Sorbitol

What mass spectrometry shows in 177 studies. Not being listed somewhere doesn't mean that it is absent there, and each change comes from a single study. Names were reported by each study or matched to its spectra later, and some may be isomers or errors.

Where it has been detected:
* liver (Mus musculus); 15 studies
* blood serum (Mus musculus); 13 studies
* blood plasma (Homo sapiens); 11 studies
* blood plasma (Mus musculus); 7 studies
* feces (Homo sapiens); 6 studies
* K562 cells (Homo sapiens); 5 studies
* kidney (Mus musculus); 5 studies
* heart (Mus musculus); 5 studies
* cerebrospinal fluid (Homo sapiens); 4 studies
* blood serum (Homo sapiens); 4 studies
* brain (Mus musculus); 3 studies
* lung (Mus musculus); 3 studies
* cecal contents (Mus musculus); 3 studies
* cerebrospinal fluid (Mus musculus); 3 studies
* cultured cells (Saccharomyces cerevisiae); 3 studies
* root (Arabidopsis thaliana); 2 studies
* whole body (Drosophila melanogaster); 2 studies
* head (Drosophila melanogaster); 2 studies
* cultured cells (Escherichia coli); 2 studies
* prostate cancer cell lines (Homo sapiens); 2 studies
* stomach cancer cell lines (Homo sapiens); 2 studies
* thyroid cancer cells (Homo sapiens); 2 studies
* urinary tract cancer cells (Homo sapiens); 2 studies
* MDA-MB-468 cells (Homo sapiens); 2 studies
* urine (Homo sapiens); 2 studies
* liver (Homo sapiens); 2 studies
* brain organoids (Homo sapiens); 2 studies
* cerebellum (Homo sapiens); 2 studies
* red blood cells (Homo sapiens); 2 studies
* SEM cells (Homo sapiens); 2 studies
* embryo (Hordeum vulgare); 2 studies
* bone marrow-derived macrophages (Mus musculus); 2 studies
* urine (Mus musculus); 2 studies
* hippocampus (Mus musculus); 2 studies
* feces (Mus musculus); 2 studies
* feces (microbial community with Homo sapiens); 2 studies
* cultured cells (Acinetobacter radioresistens); 1 study
* inflorescence (Arabidopsis thaliana); 1 study
* leaf (Arabidopsis thaliana); 1 study
* cultured cells (Auxenochlorella protothecoides); 1 study
* cultured cells (Beauveria bassiana); 1 study
* blood serum (Bos indicus); 1 study
* blood plasma (Bos taurus); 1 study
* uterine fluid (Bos taurus); 1 study
* leaf (Brassica nigra); 1 study
* duodenum (Canis lupus familiaris); 1 study
* ileum (Canis lupus familiaris); 1 study
* colon (Canis lupus familiaris); 1 study
* rectum (Canis lupus familiaris); 1 study
* mother bulb (Corydalis yanhusuo); 1 study
* son bulb (Corydalis yanhusuo); 1 study
* embryo (Danio rerio); 1 study
* brain (Danio rerio); 1 study
* eye (Danio rerio); 1 study
* fin (Danio rerio); 1 study
* heart (Danio rerio); 1 study
* intestine (Danio rerio); 1 study
* liver (Danio rerio); 1 study
* muscle (Danio rerio); 1 study
* blood serum (Danio rerio); 1 study
* whole body (Drosophila pseudoobscura); 1 study
* whole body (Drosophila sechellia); 1 study
* whole body (Drosophila simulans); 1 study
* larva (Duponchelia fovealis with Beauveria bassiana); 1 study
* fruit (Eriobotrya japonica); 1 study
* colonized wood (Exidia glandulosa with Fagus sylvatica); 1 study
* feces (Felis catus); 1 study
* cultured cells (Haemophilus influenzae); 1 study
* autonomic ganglia cancer cell lines (Homo sapiens); 1 study
* biliary tract cancer cell lines (Homo sapiens); 1 study
* bone cancer cell lines (Homo sapiens); 1 study
* breast cancer cell lines (Homo sapiens); 1 study
* central nervous system cancer cell lines (Homo sapiens); 1 study
* endometrium cancer cell lines (Homo sapiens); 1 study
* haematopoietic and lymphoid cancer cell lines (Homo sapiens); 1 study
* kidney cancer cell lines (Homo sapiens); 1 study
* large intestine cancer cell lines (Homo sapiens); 1 study
* liver cancer cell lines (Homo sapiens); 1 study
* lung cancer cell lines (Homo sapiens); 1 study
* esophagus cancer cell lines (Homo sapiens); 1 study
* ovary cancer cell lines (Homo sapiens); 1 study
* pancreas cancer cell lines (Homo sapiens); 1 study
* pleura cancer cell lines (Homo sapiens); 1 study
* salivary gland cancer cell lines (Homo sapiens); 1 study
* skin cancer cell lines (Homo sapiens); 1 study
* soft tissue cancer cell lines (Homo sapiens); 1 study
* upper aerodigestive tract cancer cell lines (Homo sapiens); 1 study
* breast (Homo sapiens); 1 study
* scalp (Homo sapiens); 1 study
* PC-3 cells (Homo sapiens); 1 study
* neuroblastoma cell lines (Homo sapiens); 1 study
* osteosarcoma cell lines (Homo sapiens); 1 study
* ovarian cancer cell lines (Homo sapiens); 1 study
* pancreatic cancer cell lines (Homo sapiens); 1 study
* soft tissue sarcoma cells (Homo sapiens); 1 study
* upper aerodigestive cancer cells (Homo sapiens); 1 study
* breast milk (Homo sapiens); 1 study
* jejunum lumen (Homo sapiens); 1 study
* saliva (Homo sapiens); 1 study
* HaCaT cells (Homo sapiens); 1 study
* neutrophils (Homo sapiens); 1 study
* thyroid (Homo sapiens); 1 study
* hPSC-derived Schwann cells (Homo sapiens); 1 study
* UOK262 cells (Homo sapiens); 1 study
* amniotic fluid (Homo sapiens); 1 study
* inferior temporal gyrus (Homo sapiens); 1 study
* prostate tumor xenograft (Homo sapiens with Mus musculus); 1 study
* colorectal cancer cells (Homo sapiens); 1 study
* esophagus (Homo sapiens); 1 study
* rectal tumor (Homo sapiens); 1 study
* cortical organoids (Homo sapiens); 1 study
* U2OS cells (Homo sapiens); 1 study
* CAL-120 cells (Homo sapiens); 1 study
* HCC1806 cells (Homo sapiens); 1 study
* Hs 578T cells (Homo sapiens); 1 study
* MDA-MB-231 cells (Homo sapiens); 1 study
* SUM159PT cells (Homo sapiens); 1 study
* BT-474 cells (Homo sapiens); 1 study
* pulmonary artery smooth muscle cells (Homo sapiens); 1 study
* MDA-MB-453 cells (Homo sapiens); 1 study
* CAR-T cells (Homo sapiens); 1 study
* red blood cells (Homo sapiens with Babesia divergens); 1 study
* natural killer cells (Homo sapiens); 1 study
* iPSC-derived forebrain neurons (Homo sapiens); 1 study
* NALM-6 cells (Homo sapiens); 1 study
* REH cells (Homo sapiens); 1 study
* SEM cells from CNS (Homo sapiens); 1 study
* seed (Lens culinaris); 1 study
* liver (Macaca fascicularis); 1 study
* blood serum (Macaca fascicularis); 1 study
* hepatic portal vein serum (Macaca fascicularis); 1 study
* pupa (Megachile rotundata); 1 study
* blood plasma (Mirounga angustirostris); 1 study
* hindbrain (Mus musculus); 1 study
* blood serum (Mus musculus with Pseudomonas aeruginosa); 1 study
* tumor interstitial fluid (Mus musculus); 1 study
* cecal contents (Mus musculus with Clostridium sporogenes); 1 study
* feces (Mus musculus with Clostridium sporogenes); 1 study
* urine (Mus musculus with Clostridium sporogenes); 1 study
* cecal contents (Mus musculus with Bacteroides thetaiotaomicron with Clostridium sporogenes with Escherichia coli); 1 study
* cecal contents (Mus musculus with Bacteroides thetaiotaomicron with Clostridium sporogenes with Escherichia coli with Clostridioides difficile); 1 study
* skeletal muscle (Mus musculus); 1 study
* hypothalamus (Mus musculus); 1 study
* medulla (Mus musculus); 1 study
* midbrain (Mus musculus); 1 study
* olfactory bulb (Mus musculus); 1 study
* pons (Mus musculus); 1 study
* thalamus (Mus musculus); 1 study
* basal ganglia (Mus musculus); 1 study
* spleen (Mus musculus); 1 study
* cortex (Mus musculus); 1 study
* dorsal vagal complex (Mus musculus); 1 study
* fetal brain (Mus musculus); 1 study
* fetal heart (Mus musculus); 1 study
* fetal liver (Mus musculus); 1 study
* placenta (Mus musculus); 1 study
* MEL cells (Mus musculus); 1 study
* embryonic liver (Mus musculus); 1 study
* colon (Mus musculus); 1 study
* cerebral cortex (Mus musculus); 1 study
* natural killer cells (Mus musculus); 1 study
* CD4+ T cells (Mus musculus); 1 study
* small intestine (Mus musculus); 1 study
* portal vein plasma (Mus musculus); 1 study
* splenic Tfh cells (Mus musculus); 1 study
* CD8+ T cells (Mus musculus); 1 study
* leaf (Nicotiana tabacum); 1 study
* leaf (Nicotiana tabacum with Cucumber mosaic virus); 1 study
* caryopsis (Oryza sativa); 1 study
* grain (Oryza sativa); 1 study
* whole plant (Oryza sativa); 1 study
* leaf (Oryza sativa); 1 study
* fruit (Phoenix dactylifera); 1 study
* fruit (Prunus armeniaca); 1 study
* acorn (Quercus ilex); 1 study
* leaf (Quercus ilex); 1 study
* root (Quercus ilex); 1 study
* hippocampus (Rattus norvegicus); 1 study
* duodenum (Rattus norvegicus); 1 study
* ileum (Rattus norvegicus); 1 study
* esophageal epithelium (Rattus norvegicus); 1 study
* cultured cells (Staphylococcus aureus); 1 study
* cultured cells (Streptococcus gordonii); 1 study
* cultured cells (Streptococcus mutans); 1 study
* cultured cells (Streptococcus oralis); 1 study
* root (Thesium chinense); 1 study
* haustorium (Thesium chinense); 1 study
* seed (Vigna unguiculata); 1 study
* wine (Vitis vinifera); 1 study
* tadpole (Xenopus tropicalis); 1 study
* tail (Xenopus tropicalis); 1 study
* whole tadpole (Xenopus tropicalis); 1 study
* leaf (Zea mays); 1 study
* feces (microbial community with Canis lupus familiaris); 1 study

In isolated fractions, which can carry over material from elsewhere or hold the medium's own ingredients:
* cultured cells, culture medium (Acinetobacter johnsonii); 1 study
* cultured cells, culture medium (Acinetobacter radioresistens); 1 study
* egg, polar extract (Apis mellifera); 1 study
* cultured cells, culture medium (Escherichia coli); 1 study
* BT-474 cells, culture medium (Homo sapiens); 1 study
* culture medium (Homo sapiens); 1 study
* CAR-T cells, culture medium (Homo sapiens); 1 study
* erythrocyte culture medium, culture medium (Homo sapiens); 1 study
* erythrocyte culture medium, culture medium (Homo sapiens with Babesia divergens); 1 study
* lymphoblastoid cell lines, culture medium (Homo sapiens); 1 study
* skeletal muscle, mitochondrial matrix (Mus musculus); 1 study
* skeletal muscle, extramitochondrial buffer (Mus musculus); 1 study
* skeletal muscle, mitochondria (Mus musculus); 1 study
* culture medium (Mus musculus); 1 study
* brain, tissue homogenate supernatant (Mus musculus with Staphylococcus aureus); 1 study
* galea, tissue homogenate supernatant (Mus musculus with Staphylococcus aureus); 1 study
* periprosthetic tissue, tissue homogenate supernatant (Mus musculus with Staphylococcus aureus); 1 study
* cultured cells, culture medium (Veillonella parvula); 1 study
* reactor water, culture medium (microbial community); 1 study

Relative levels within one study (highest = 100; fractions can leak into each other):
* Quercus ilex: acorn 100, root 90, leaf 33

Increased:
* 10 min vs 0 min after glucose tolerance test without GLP-1, late fasting — blood plasma of fasting northern elephant seals — 2.7-fold (n=5)
* 30 min vs 0 min after glucose tolerance test without GLP-1, late fasting — blood plasma of fasting northern elephant seals — 2.8-fold (n=5)
* 60 min vs 0 min after glucose tolerance test without GLP-1, late fasting — blood plasma of fasting northern elephant seals — 2.5-fold (n=5)
* type 1 diabetes (hyperglycemic) vs non-diabetic — blood plasma of non-obese diabetic (NOD) mice — 2.7-fold (n=30)
* LPS (24 h) vs untreated, in wild type — mouse bone marrow-derived macrophages — 3.8-fold (n=5)
* cultivar Kasalath (indica) vs cultivar Nipponbare (japonica) — mature seeds (caryopses) of rice — 7-fold (n=4)
* metronidazole vs placebo, both on high-fat diet — cecal contents of 129S1/SvImJ mice — 2.3-fold (n=4)
* vancomycin vs placebo, both on high-fat diet — cecal contents of 129S1/SvImJ mice — 23-fold (n=4)
* metronidazole vs placebo, both on high-fat diet — cecal contents of C57BL/6J mice — 3.1-fold (n=4)
* vancomycin vs placebo, both on high-fat diet — cecal contents of C57BL/6J mice — 14-fold (n=4)
* 129S1 vs C57BL/6J — cecal contents of male 129S1 mice fed a high-fat diet vs cecal contents of male C57BL/6J mice fed a high-fat diet — 3.6-fold (n=6)
* 129S6 vs C57BL/6J — cecal contents of male 129S6 mice fed a high-fat diet vs cecal contents of male C57BL/6J mice fed a high-fat diet — 2.7-fold (n=6)
* streptozotocin-induced type 1 diabetes vs vehicle — cortex of microwave-fixed adult mice — 1.7-fold (n=7)
* concanamycin A vs DMSO, wild-type — Saccharomyces cerevisiae cells grown in YPAD medium — 7.7-fold (n=4)
* histone H3 H113N mutant vs wild type — Saccharomyces cerevisiae cells grown in synthetic complete medium — 2.1-fold (n=5)
* 5% D-tagatose vs no D-tagatose, both with 0.2% glucose — Streptococcus gordonii DL1 cells grown in chemically defined medium with 0.2% glucose — 1.9-fold (n=4)
* streptozotocin-induced type 1 diabetes vs vehicle — dorsal vagal complex of microwave-fixed adult mice — 1.7-fold (n=8)
* early stage ESCC tumour vs normal tissue — esophageal mucosa tissue from people with or without esophageal squamous cell carcinoma — 1.6-fold (n=16)
* clindamycin with placebo (days 26-28) vs baseline — feces of healthy adult domestic shorthair cats — 3-fold (n=8)
* clindamycin with synbiotic (days 26-28) vs baseline — feces of healthy adult domestic shorthair cats — 3.3-fold (n=8)
* clindamycin with placebo (end of 21-day treatment) vs baseline — feces of healthy adult domestic shorthair research cats — 2.9-fold (n=4)
* clindamycin with synbiotic (end of 21-day treatment) vs baseline — feces of healthy adult domestic shorthair research cats — 4.5-fold (n=7)
* high-cellulose purified diet with 8% inulin vs low-fiber purified diet, both with anti-PD-1 — feces of female C57BL/6J mice bearing subcutaneous tumors — 2.5-fold (n=6)
* maternal hyperglycemia (Akita dams) vs wild-type dams — brain of embryonic day 10 mouse fetuses — 3.6-fold (n=3)
* decapitation and cryopreservation vs focused microwave fixation — hippocampus of mice — 1.6-fold (n=3)
* 30 mM glucose vs 5 mM glucose — Schwann cells derived from human pluripotent stem cells — 7.4-fold (n=4)
* 1000 nM methotrexate (24 h) vs vehicle — human K562 cells — 2.7-fold (n=10)
* 100 nM vs 2000 nM folic acid for 6 days, both with vehicle — human K562 cells — 1.9-fold (n=4)
* severe hyperglycemia (streptozotocin diabetes, standard insulin) vs non-diabetic control — kidney cortex of male Sprague Dawley rats — 2.7-fold (n=12)
* db/db vs WT, both exposed to room air — lungs of 10-week-old female db/db mice vs lungs of 10-week-old female WT C57BL/6J mice — 1.9-fold (n=8)
* homocysteine medium (48 h) vs methionine medium — human MDA-MB-468 breast cancer cells — 1.8-fold (n=4)
* 100 nM folic acid for 2 days vs 2,000 nM folic acid — mouse erythroleukemia (MEL) cells in culture — 1.7-fold (n=4)
* maturity period vs expansion period — mother bulbs of field-grown Corydalis yanhusuo — 1.8-fold (n=3)
* BCS vs vehicle — human NALM6 leukemia cells — 4.7-fold (n=3)
* germinated 24 h (30 °C, 6 h light, 110% water) vs soaked 5 h — seeds of cowpea (Vigna unguiculata) — 3.1-fold (n=3)
* 35 °C vs 25 °C germination, both dark and 80% water — seeds of cowpea (Vigna unguiculata) — 7.8-fold (n=3)
* cysteine-rich diet vs purified control diet — small intestine of adult mice — 3.8-fold (n=7)
* maturity period vs expansion period — son bulbs of field-grown Corydalis yanhusuo — 4.2-fold (n=3)
* human IMPDH2 S160del overexpression vs uninjected — whole stage 41 Xenopus tropicalis tadpoles — 2-fold (n=5)
* human IMPDH2 S160del vs wild-type human IMPDH2 overexpression — whole stage 41 Xenopus tropicalis tadpoles — 2.5-fold (n=5)

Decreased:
* ozone vs air exposure, both on antibiotic-treated water — serum of adult male C57BL/6J mice — 1.6-fold (n=7)
* PHD inhibitor IOX2 vs vehicle — blood serum of mice — 2.5-fold (n=7)
* chronic Toxoplasma gondii infection (7 weeks) vs uninfected — serum of adult male C57BL/6 mice — 2.9-fold (n=8)
* LPS + IFN-gamma (18 h) vs untreated, in Hif1a knockout cells — bone marrow-derived macrophages from mice — 2.2-fold (n=4)
* antimicrobials vs untreated control — brain of adult zebrafish — 1.8-fold (n=8)
* Th17 conditions vs no added cytokines, wild type — in vitro differentiated CD4+ T cells from wild-type C57BL/6 mice — 1.7-fold (n=3)
* high-fat diet (placebo water) vs chow diet — cecal contents of 129S1/SvImJ mice — 2.1-fold (n=4)
* high-fat diet (placebo water) vs chow diet — cecal contents of C57BL/6J mice — 3.1-fold (n=3)
* simplified microbiota colonization vs germ-free — cecum content of 12-week-old mice — 2.9-fold (n=8)
* SPF microbiota colonization vs germ-free — cecum content of 12-week-old mice — 50-fold (n=7)
* VISA mutant 2 vs parent strain MM66 — cells of Staphylococcus aureus hVISA strain MM66 — quantified only in MM66 parent (n=3)
* VISA mutant 3 vs parent strain MM66 — cells of Staphylococcus aureus hVISA strain MM66 — quantified only in MM66 parent (n=3)
* antimicrobials vs untreated control — eye of adult zebrafish — 2.5-fold (n=8)
* age 24 months vs birth — feces of infants and young children — 23-fold (n=40)
* Altered Schaedler Flora colonization vs germ-free — feces of adult C57BL/6 mice — 16-fold (n=7)
* specific-pathogen-free microbiota vs germ-free — feces of adult C57BL/6 mice — 200-fold (n=6)
* 0 nM vs 2000 nM folic acid for 48 h — human K562 cells — 2.1-fold (n=3)
* GF109203X (5 µM, 6 days) vs vehicle, both in 2000 nM folic acid — human K562 cells — 2.1-fold (n=4)
* GF109203X (5 µM, 6 days) vs vehicle, both in 100 nM folic acid — human K562 cells — 1.7-fold (n=4)
* moderate hyperglycemia (intensive insulin) vs severe hyperglycemia (standard insulin) in streptozotocin diabetes — kidney cortex of male Sprague Dawley rats — 1.7-fold (n=12)
* methyl jasmonate vs mock-sprayed control — leaves of 4-week-old Brassica nigra plants — 3.4-fold (n=10)
* CSF1-Fc vs saline, both fed — liver of adult male C57BL/6J mice — 3.6-fold (n=4)
* CSF1-Fc vs saline, both after 24 h fast — liver of adult male C57BL/6J mice — 2.3-fold (n=4)
* homocysteine medium (2 h) vs methionine medium — human MDA-MB-468 breast cancer cells — 2.9-fold (n=4)
* homocysteine medium (4 h) vs methionine medium — human MDA-MB-468 breast cancer cells — 2.1-fold (n=4)
* Babesia divergens infection vs uninfected — human A+ erythrocyte cultures (pellets) — 7.2-fold (n=5)
* soaked 5 h vs control (unsoaked) seeds — seeds of cowpea (Vigna unguiculata) — 1.6-fold (n=3)
* cows with metritis vs matched cows without metritis, on the day of metritis diagnosis — uterine fluid of Holstein dairy cows — 2-fold (n=52)

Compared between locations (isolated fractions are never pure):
* leaf vs acorn — Quercus ilex — 2.2-fold lower (n=3)
* root vs leaf — Quercus ilex — 2.3-fold higher (n=3)
* tumor interstitial fluid vs plasma — Mus musculus — 5.5-fold higher (n=14)